# PF3D7_0109600 Cold-shock protein, putative in Plasmodium falciparum

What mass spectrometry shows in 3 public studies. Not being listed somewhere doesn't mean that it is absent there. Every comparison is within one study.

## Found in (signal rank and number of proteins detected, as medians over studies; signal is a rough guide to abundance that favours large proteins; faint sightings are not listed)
- asexual blood stage (Plasmodium falciparum with Homo sapiens) | #1800 of 5900 (1 study)
- gametocytes | #1700 of 4300 (1 study)
- cultured cells | #2300 of 3500 (1 study)